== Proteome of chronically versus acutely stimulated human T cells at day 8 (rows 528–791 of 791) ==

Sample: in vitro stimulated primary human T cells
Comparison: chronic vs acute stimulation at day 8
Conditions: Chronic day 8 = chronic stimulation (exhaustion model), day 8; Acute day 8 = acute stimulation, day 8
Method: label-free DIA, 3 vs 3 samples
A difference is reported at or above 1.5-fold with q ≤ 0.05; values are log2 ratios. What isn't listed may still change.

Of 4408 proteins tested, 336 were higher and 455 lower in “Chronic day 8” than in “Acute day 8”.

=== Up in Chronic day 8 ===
MRPL1 (Large ribosomal subunit protein uL1m): +0.8, 3/3 agree; CCDC6 (Coiled-coil domain-containing protein 6): +0.8, 3/3 agree; RBM17 (Splicing factor 45): +0.8, 3/3 agree; ABCE1 (ATP-binding cassette sub-family E member 1): +0.8, 3/3 agree; NCLN (BOS complex subunit NCLN): +0.8, 3/3 agree; HVCN1 (Voltage-gated hydrogen channel 1): +0.8, 3/3 agree; CTPS1 (CTP synthase 1): +0.8, 3/3 agree; WDR77 (Methylosome protein WDR77): +0.8, 3/3 agree; DNAAF5 (Dynein axonemal assembly factor 5): +0.8, 3/3 agree; SBDS (Ribosome maturation protein SBDS): +0.8, 3/3 agree; FAH (Fumarylacetoacetase): +0.8, 3/3 agree; SEC63 (Translocation protein SEC63 homolog): +0.8, 3/3 agree; ACOT13 (Acyl-coenzyme A thioesterase 13): +0.8, 3/3 agree; GOT2 (Aspartate aminotransferase, mitochondrial): +0.8, 3/3 agree; MDH2 (Malate dehydrogenase, mitochondrial): +0.8, 3/3 agree; CYCS (Cytochrome c): +0.8, 3/3 agree; ICOS (Inducible T-cell costimulator): +0.8, 3/3 agree; EXOSC10 (Exosome complex component 10): +0.8, 3/3 agree; FKBP4 (Peptidyl-prolyl cis-trans isomerase FKBP4): +0.8, 3/3 agree.
HSPA14 (Heat shock 70 kDa protein 14): +0.8, 3/3 agree; TMX1 (Thioredoxin-related transmembrane protein 1): +0.8, 3/3 agree; CLPB (Mitochondrial disaggregase): +0.8, 3/3 agree; MARS1 (Methionine--tRNA ligase, cytoplasmic): +0.7, 3/3 agree; POP1 (Ribonucleases P/MRP protein subunit POP1): +0.7, 3/3 agree; MAP2K3 (Dual specificity mitogen-activated protein kinase kinase 3): +0.7, 3/3 agree; POLR2H (DNA-directed RNA polymerases I, II, and III subunit RPABC3): +0.7, 3/3 agree; PPA1 (Inorganic pyrophosphatase): +0.7, 3/3 agree; ZNF622 (Cytoplasmic 60S subunit biogenesis factor ZNF622): +0.7, 3/3 agree; COLGALT1 (Procollagen galactosyltransferase 1): +0.7, 3/3 agree; TTN (Titin): +0.7, 3/3 agree; POLR1G (DNA-directed RNA polymerase I subunit RPA34): +0.7, 3/3 agree; HNRNPU (Heterogeneous nuclear ribonucleoprotein U): +0.7, 3/3 agree; TM9SF2 (Transmembrane 9 superfamily member 2): +0.7, 3/3 agree; HSP90AB1 (Heat shock protein HSP 90-beta): +0.7, 3/3 agree; GLS (Glutaminase kidney isoform, mitochondrial): +0.7, 3/3 agree; EMC1 (ER membrane protein complex subunit 1): +0.7, 3/3 agree; KPNA2 (Importin subunit alpha-1): +0.7, 3/3 agree; AFG3L2 (Mitochondrial inner membrane m-AAA protease component AFG3L2): +0.7, 3/3 agree.
PKM (Pyruvate kinase PKM): +0.7, 3/3 agree; TXNDC5 (Thioredoxin domain-containing protein 5): +0.7, 3/3 agree; TSFM (Elongation factor Ts, mitochondrial): +0.7, 3/3 agree; PAICS (Bifunctional phosphoribosylaminoimidazole carboxylase/phosphoribosylaminoimidazole succinocarboxamide synthetase): +0.7, 3/3 agree; ZNF598 (E3 ubiquitin-protein ligase ZNF598): +0.7, 3/3 agree; LRPPRC (Leucine-rich PPR motif-containing protein, mitochondrial): +0.7, 3/3 agree; NUDCD1 (NudC domain-containing protein 1): +0.7, 3/3 agree; HSPA4 (Heat shock 70 kDa protein 4): +0.7, 3/3 agree; ATAD3A (ATPase family AAA domain-containing protein 3A): +0.7, 3/3 agree; NTMT1 (N-terminal Xaa-Pro-Lys N-methyltransferase 1): +0.7, 3/3 agree; DLD (Dihydrolipoyl dehydrogenase, mitochondrial): +0.7, 3/3 agree; TMEM205 (Transmembrane protein 205): +0.7, 3/3 agree; DHPS (Deoxyhypusine synthase): +0.7, 3/3 agree; MRPS26 (Small ribosomal subunit protein mS26): +0.7, 3/3 agree; DHCR7 (7-dehydrocholesterol reductase): +0.7, 3/3 agree; MSMO1 (Methylsterol monooxygenase 1): +0.7, 3/3 agree; EMC2 (ER membrane protein complex subunit 2): +0.6, 3/3 agree; EXOSC8 (Exosome complex component RRP43): +0.6, 3/3 agree; RUVBL2 (RuvB-like 2): +0.6, 3/3 agree.
PHB1 (Prohibitin 1): +0.6, 3/3 agree; EIF5B (Eukaryotic translation initiation factor 5B): +0.6, 3/3 agree; SFXN2 (Sideroflexin-2): +0.6, 3/3 agree; EIF4A2 (Eukaryotic initiation factor 4A-II): +0.6, 3/3 agree; STAU1 (Double-stranded RNA-binding protein Staufen homolog 1): +0.6, 3/3 agree; NAA15 (N-alpha-acetyltransferase 15, NatA auxiliary subunit): +0.6, 3/3 agree; DNPEP (Aspartyl aminopeptidase): +0.6, 3/3 agree; PRMT1 (Protein arginine N-methyltransferase 1): +0.6, 3/3 agree; PGAM1 (Phosphoglycerate mutase 1): +0.6, 3/3 agree; PARP1 (Poly [ADP-ribose] polymerase 1): +0.6, 3/3 agree; PABPC4 (Polyadenylate-binding protein 4): +0.6, 3/3 agree; YWHAG (14-3-3 protein gamma): +0.6, 3/3 agree; TXNL1 (Thioredoxin-like protein 1): +0.6, 3/3 agree; HSD17B4 (Peroxisomal multifunctional enzyme type 2): +0.6, 3/3 agree; NCL (Nucleolin): +0.6, 3/3 agree; EEF1E1 (Eukaryotic translation elongation factor 1 epsilon-1): +0.6, 3/3 agree.

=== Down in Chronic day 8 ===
GLIPR2 (Golgi-associated plant pathogenesis-related protein 1): -1.1, 3/3 agree; CYTIP (Cytohesin-interacting protein): -1.1, 3/3 agree; AKAP13 (A-kinase anchor protein 13): -1.1, 3/3 agree; SH3GLB2 (Endophilin-B2): -1.1, 3/3 agree; INPP5D (Phosphatidylinositol 3,4,5-trisphosphate 5-phosphatase 1): -1.1, 3/3 agree; TUBGCP3 (Gamma-tubulin complex component 3): -1.1, 3/3 agree; ISG20 (Interferon-stimulated gene 20 kDa protein): -1.1, 3/3 agree; VAV1 (Proto-oncogene vav): -1.1, 3/3 agree; ITGB2 (Integrin beta-2): -1.1, 3/3 agree; CYFIP2 (Cytoplasmic FMR1-interacting protein 2): -1.1, 3/3 agree; LRCH4 (Leucine-rich repeat and calponin homology domain-containing protein 4): -1.1, 3/3 agree; TRAPPC1 (Trafficking protein particle complex subunit 1): -1.1, 3/3 agree; SMAP1 (Stromal membrane-associated protein 1): -1.1, 3/3 agree; ARHGEF1 (Rho guanine nucleotide exchange factor 1): -1.1, 3/3 agree; FLNA (Filamin-A): -1.1, 3/3 agree; GFUS (GDP-L-fucose synthase): -1.1, 3/3 agree; ARHGAP9 (Rho GTPase-activating protein 9): -1.1, 3/3 agree; NUSAP1 (Nucleolar and spindle-associated protein 1): -1.1, 3/3 agree; SH3BP1 (SH3 domain-binding protein 1): -1.1, 3/3 agree; RNASEH2A (Ribonuclease H2 subunit A): -1.1, 3/3 agree; CFL1 (Cofilin-1): -1.1, 3/3 agree; LSS (Lanosterol synthase): -1.1, 3/3 agree; MYH9 (Myosin-9): -1.1, 3/3 agree; PIN1 (Peptidyl-prolyl cis-trans isomerase NIMA-interacting 1): -1.1, 3/3 agree.
IDH2 (Isocitrate dehydrogenase [NADP], mitochondrial): -1.1, 3/3 agree; RPA1 (Replication protein A 70 kDa DNA-binding subunit): -1.0, 3/3 agree; CYFIP1 (Cytoplasmic FMR1-interacting protein 1): -1.0, 3/3 agree; PARVG (Gamma-parvin): -1.0, 3/3 agree; LMNB2 (Lamin-B2): -1.0, 3/3 agree; SNX18 (Sorting nexin-18): -1.0, 3/3 agree; THEMIS (Protein THEMIS): -1.0, 3/3 agree; MICAL1 ([F-actin]-monooxygenase MICAL1): -1.0, 3/3 agree; GNA13 (Guanine nucleotide-binding protein subunit alpha-13): -1.0, 3/3 agree; SMAD3 (Mothers against decapentaplegic homolog 3): -1.0, 3/3 agree; HP1BP3 (Heterochromatin protein 1-binding protein 3): -1.0, 3/3 agree; CTBP1 (C-terminal-binding protein 1): -1.0, 3/3 agree; PRPSAP1 (Phosphoribosyl pyrophosphate synthase-associated protein 1): -1.0, 3/3 agree; DEF6 (Differentially expressed in FDCP 6 homolog): -1.0, 3/3 agree; FLNC (Filamin-C): -1.0, 3/3 agree; EML4 (Echinoderm microtubule-associated protein-like 4): -1.0, 3/3 agree; SCAMP2 (Secretory carrier-associated membrane protein 2): -1.0, 3/3 agree; CTSC (Dipeptidyl peptidase 1): -1.0, 3/3 agree; UBA7 (Ubiquitin-like modifier-activating enzyme 7): -1.0, 3/3 agree; MYH14 (Myosin-14): -1.0, 3/3 agree; ATP6V1C1 (V-type proton ATPase subunit C 1): -1.0, 3/3 agree; CD74 (HLA class II histocompatibility antigen gamma chain): -1.0, 3/3 agree; ACTB (Actin, cytoplasmic 1): -1.0, 3/3 agree; RAB5C (Ras-related protein Rab-5C): -1.0, 3/3 agree.
YWHAZ (14-3-3 protein zeta/delta): -1.0, 3/3 agree; KIF15 (Kinesin-like protein KIF15): -1.0, 3/3 agree; UPP1 (Uridine phosphorylase 1): -1.0, 3/3 agree; CDC42 (Cell division control protein 42 homolog): -1.0, 3/3 agree; NHERF1 (Na(+)/H(+) exchange regulatory cofactor NHE-RF1): -1.0, 3/3 agree; PAK2 (Serine/threonine-protein kinase PAK 2): -1.0, 3/3 agree; ANXA4 (Annexin A4): -1.0, 3/3 agree; SRSF11 (Serine/arginine-rich splicing factor 11): -1.0, 3/3 agree; NT5C2 (Cytosolic purine 5'-nucleotidase): -1.0, 3/3 agree; DERA (Deoxyribose-phosphate aldolase): -1.0, 3/3 agree; KCNAB2 (Voltage-gated potassium channel subunit beta-2): -1.0, 3/3 agree; AP3S1 (AP-3 complex subunit sigma-1): -1.0, 3/3 agree; SEPTIN6 (Septin-6): -1.0, 3/3 agree; GSDMD (Gasdermin-D): -1.0, 3/3 agree; CD3E (T-cell surface glycoprotein CD3 epsilon chain): -1.0, 3/3 agree; NSF (Vesicle-fusing ATPase): -1.0, 3/3 agree; ANKRD44 (Serine/threonine-protein phosphatase 6 regulatory ankyrin repeat subunit B): -1.0, 3/3 agree; TBCB (Tubulin-folding cofactor B): -1.0, 3/3 agree; CAP1 (Adenylyl cyclase-associated protein 1): -1.0, 3/3 agree; GRK6 (G protein-coupled receptor kinase 6): -1.0, 3/3 agree; DNM2 (Dynamin-2): -0.9, 3/3 agree; ORMDL3 (ORM1-like protein 3): -0.9, 3/3 agree; SEPTIN9 (Septin-9): -0.9, 3/3 agree; ANXA5 (Annexin A5): -0.9, 3/3 agree.
ARPC2 (Actin-related protein 2/3 complex subunit 2): -0.9, 3/3 agree; MAP7D1 (MAP7 domain-containing protein 1): -0.9, 3/3 agree; CORO1A (Coronin-1A): -0.9, 3/3 agree; DOCK10 (Dedicator of cytokinesis protein 10): -0.9, 3/3 agree; ARRB2 (Beta-arrestin-2): -0.9, 3/3 agree; MAPK1 (Mitogen-activated protein kinase 1): -0.9, 3/3 agree; RGS10 (Regulator of G-protein signaling 10): -0.9, 3/3 agree; ACTR3 (Actin-related protein 3): -0.9, 3/3 agree; ESYT2 (Extended synaptotagmin-2): -0.9, 3/3 agree; DIAPH1 (Protein diaphanous homolog 1): -0.9, 3/3 agree; ARPC1B (Actin-related protein 2/3 complex subunit 1B): -0.9, 3/3 agree; RPS6 (Small ribosomal subunit protein eS6): -0.9, 3/3 agree; ARPC4 (Actin-related protein 2/3 complex subunit 4): -0.9, 3/3 agree; WASHC5 (WASH complex subunit 5): -0.9, 3/3 agree; VCL (Vinculin): -0.9, 3/3 agree; MYL12B (Myosin regulatory light chain 12B): -0.9, 3/3 agree; PIK3R1 (Phosphatidylinositol 3-kinase regulatory subunit alpha): -0.9, 3/3 agree; TCAF2 (TRPM8 channel-associated factor 2): -0.9, 3/3 agree; IQGAP1 (Ras GTPase-activating-like protein IQGAP1): -0.9, 3/3 agree; SH3KBP1 (SH3 domain-containing kinase-binding protein 1): -0.9, 3/3 agree; STK24 (Serine/threonine-protein kinase 24): -0.9, 3/3 agree; FAM50A (Protein FAM50A): -0.9, 3/3 agree; ARHGEF6 (Rho guanine nucleotide exchange factor 6): -0.9, 3/3 agree; ARF5 (ADP-ribosylation factor 5): -0.9, 3/3 agree.
PRKAR1A (cAMP-dependent protein kinase type I-alpha regulatory subunit): -0.9, 3/3 agree; MPP1 (55 kDa erythrocyte membrane protein): -0.9, 3/3 agree; ACTR2 (Actin-related protein 2): -0.9, 3/3 agree; ABI1 (Abl interactor 1): -0.9, 3/3 agree; PREX1 (Phosphatidylinositol 3,4,5-trisphosphate-dependent Rac exchanger 1 protein): -0.9, 3/3 agree; ROCK1 (Rho-associated protein kinase 1): -0.9, 3/3 agree; EIF1 (Eukaryotic translation initiation factor 1): -0.9, 3/3 agree; PYGB (Glycogen phosphorylase, brain form): -0.9, 3/3 agree; RNASEH2B (Ribonuclease H2 subunit B): -0.9, 3/3 agree; COX6C (Cytochrome c oxidase subunit 6C): -0.9, 3/3 agree; TBC1D15 (TBC1 domain family member 15): -0.8, 3/3 agree; AKR7A2 (Aflatoxin B1 aldehyde reductase member 2): -0.8, 3/3 agree; NAP1L4 (Nucleosome assembly protein 1-like 4): -0.8, 3/3 agree; DOCK2 (Dedicator of cytokinesis protein 2): -0.8, 3/3 agree; SPC25 (Kinetochore protein Spc25): -0.8, 3/3 agree; IL16 (Pro-interleukin-16): -0.8, 3/3 agree; NAPA (Alpha-soluble NSF attachment protein): -0.8, 3/3 agree; VPS13C (Intermembrane lipid transfer protein VPS13C): -0.8, 3/3 agree; PFKL (ATP-dependent 6-phosphofructokinase, liver type): -0.8, 3/3 agree; IFI16 (Gamma-interferon-inducible protein 16): -0.8, 3/3 agree; MSN (Moesin): -0.8, 3/3 agree; CARD11 (Caspase recruitment domain-containing protein 11): -0.8, 3/3 agree; TLN1 (Talin-1): -0.8, 3/3 agree; SLC25A24 (Mitochondrial adenyl nucleotide antiporter SLC25A24): -0.8, 3/3 agree.
DBNL (Drebrin-like protein): -0.8, 3/3 agree; RAB11FIP1 (Rab11 family-interacting protein 1): -0.8, 3/3 agree; FRYL (Protein furry homolog-like): -0.8, 3/3 agree; COX7A2 (Cytochrome c oxidase subunit 7A2, mitochondrial): -0.8, 3/3 agree; YWHAB (14-3-3 protein beta/alpha): -0.8, 3/3 agree; ACAT2 (Acetyl-CoA acetyltransferase, cytosolic): -0.8, 3/3 agree; PIK3CD (Phosphatidylinositol 4,5-bisphosphate 3-kinase catalytic subunit delta isoform): -0.8, 3/3 agree; ANXA11 (Annexin A11): -0.8, 3/3 agree; DOCK8 (Dedicator of cytokinesis protein 8): -0.8, 3/3 agree; NFATC2 (Nuclear factor of activated T-cells, cytoplasmic 2): -0.8, 3/3 agree; G6PD (Glucose-6-phosphate 1-dehydrogenase): -0.8, 3/3 agree; DECR1 (2,4-dienoyl-CoA reductase [(3E)-enoyl-CoA-producing], mitochondrial): -0.7, 3/3 agree; DCPS (m7GpppX diphosphatase): -0.7, 3/3 agree; CYRIB (CYFIP-related Rac1 interactor B): -0.7, 3/3 agree; GLG1 (Golgi apparatus protein 1): -0.7, 3/3 agree; DOCK5 (Dedicator of cytokinesis protein 5): -0.7, 3/3 agree; MACF1 (Microtubule-actin cross-linking factor 1, isoforms 1/2/3/4/5): -0.7, 3/3 agree; GBP2 (Guanylate-binding protein 2): -0.7, 3/3 agree; NCKAP1L (Nck-associated protein 1-like): -0.7, 3/3 agree; CAPZB (F-actin-capping protein subunit beta): -0.7, 3/3 agree; CD5 (T-cell surface glycoprotein CD5): -0.7, 3/3 agree; PSMB10 (Proteasome subunit beta type-10): -0.7, 3/3 agree; AP1M1 (AP-1 complex subunit mu-1): -0.7, 3/3 agree; PPT1 (Palmitoyl-protein thioesterase 1): -0.7, 3/3 agree.
DDX23 (Probable ATP-dependent RNA helicase DDX23): -0.7, 3/3 agree; CSK (Tyrosine-protein kinase CSK): -0.7, 3/3 agree; SEPTIN7 (Septin-7): -0.7, 3/3 agree; LAMP1 (Lysosome-associated membrane glycoprotein 1): -0.7, 3/3 agree; SEC23A (Protein transport protein Sec23A): -0.7, 3/3 agree; PML (Protein PML): -0.7, 3/3 agree; YME1L1 (ATP-dependent zinc metalloprotease YME1L1): -0.7, 3/3 agree; FAM120A (Constitutive coactivator of PPAR-gamma-like protein 1): -0.7, 3/3 agree; PPP1CA (Serine/threonine-protein phosphatase PP1-alpha catalytic subunit): -0.7, 3/3 agree; SNX1 (Sorting nexin-1): -0.7, 3/3 agree; USP5 (Ubiquitin carboxyl-terminal hydrolase 5): -0.7, 3/3 agree; ERP29 (Endoplasmic reticulum resident protein 29): -0.7, 3/3 agree; WDR1 (WD repeat-containing protein 1): -0.7, 3/3 agree; GGH (Gamma-glutamyl hydrolase): -0.7, 3/3 agree; HDAC1 (Histone deacetylase 1): -0.7, 3/3 agree; DNAJC9 (DnaJ homolog subfamily C member 9): -0.7, 3/3 agree; FAM107B (Protein FAM107B): -0.7, 3/3 agree; TUBA4A (Tubulin alpha-4A chain): -0.7, 3/3 agree; STK39 (STE20/SPS1-related proline-alanine-rich protein kinase): -0.7, 3/3 agree; MYD88 (Myeloid differentiation primary response protein MyD88): -0.7, 3/3 agree; NCAPH (Condensin complex subunit 2): -0.7, 3/3 agree; ARHGDIA (Rho GDP-dissociation inhibitor 1): -0.6, 3/3 agree; STXBP2 (Syntaxin-binding protein 2): -0.6, 3/3 agree; NANS (N-acetylneuraminate-9-phosphate synthase): -0.6, 3/3 agree.
PRKD2 (Serine/threonine-protein kinase D2): -0.6, 3/3 agree; AP1B1 (AP-1 complex subunit beta-1): -0.6, 3/3 agree; TWF2 (Twinfilin-2): -0.6, 3/3 agree; PSME1 (Proteasome activator complex subunit 1): -0.6, 3/3 agree; MCM3 (DNA replication licensing factor MCM3): -0.6, 3/3 agree; NELFE (Negative elongation factor E): -0.6, 3/3 agree; HLA-B (HLA class I histocompatibility antigen, B alpha chain): -0.6, 3/3 agree; RASSF5 (Ras association domain-containing protein 5): -0.6, 3/3 agree; RAP1B (Ras-related protein Rap-1b): -0.6, 3/3 agree; TMPO (Lamina-associated polypeptide 2, isoform alpha): -0.6, 3/3 agree; PKN1 (Serine/threonine-protein kinase N1): -0.6, 3/3 agree; CAPZA1 (F-actin-capping protein subunit alpha-1): -0.6, 3/3 agree; EHD1 (EH domain-containing protein 1): -0.6, 3/3 agree; HNRNPUL1 (Heterogeneous nuclear ribonucleoprotein U-like protein 1): -0.6, 3/3 agree; AKR1B1 (Aldo-keto reductase family 1 member B1): -0.6, 3/3 agree; DDX17 (Probable ATP-dependent RNA helicase DDX17): -0.6, 3/3 agree; RHOA (Transforming protein RhoA): -0.6, 3/3 agree; DRAP1 (Dr1-associated corepressor): -0.6, 3/3 agree; DDB2 (DNA damage-binding protein 2): -0.6, 3/3 agree; ACTBL2 (Beta-actin-like protein 2): -0.6, 3/3 agree; CLINT1 (Clathrin interactor 1): -0.6, 3/3 agree; SNRNP200 (U5 small nuclear ribonucleoprotein 200 kDa helicase): -0.6, 3/3 agree; ZC3HAV1 (Zinc finger CCCH-type antiviral protein 1): -0.6, 3/3 agree.